## Oryza sativa Os05g0190300 protein (Os05g0190300)

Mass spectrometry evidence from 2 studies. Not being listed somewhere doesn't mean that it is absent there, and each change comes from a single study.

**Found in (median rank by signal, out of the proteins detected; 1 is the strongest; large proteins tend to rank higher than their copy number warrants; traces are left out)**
• shoot; no. 480 of 4300 (1 study)
• shoot (Oryza sativa with Rhizoctonia solani); no. 680 of 4300 (1 study)
• seedling; no. 2400 of 4200 (1 study)